SLC2A5 Solute carrier family 2, facilitated glucose transporter member 5, Sus scrofa [A0A287A2X6]

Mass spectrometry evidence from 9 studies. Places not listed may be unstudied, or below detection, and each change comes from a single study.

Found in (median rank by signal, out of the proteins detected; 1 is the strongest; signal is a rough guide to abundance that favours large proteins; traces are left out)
  sperm | #320 of 1700 (1 study)
  sperm | #530 of 1800 (1 study)
  jejunum | #1900 of 3500 (1 study)
  pancreatic ductal organoids | #3800 of 8300 (1 study)
  pancreas | #3400 of 6500 (2 studies, 2200 to 4700)

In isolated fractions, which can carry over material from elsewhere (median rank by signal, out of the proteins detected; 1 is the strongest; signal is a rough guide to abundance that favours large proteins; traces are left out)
  seminal plasma, extracellular vesicles | #170 of 1200 (3 studies, 150 to 320)

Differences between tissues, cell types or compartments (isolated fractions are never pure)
  jejunum vs proximal colon [gastrointestinal mucus of adult pig]: 1.9-fold higher (n=3)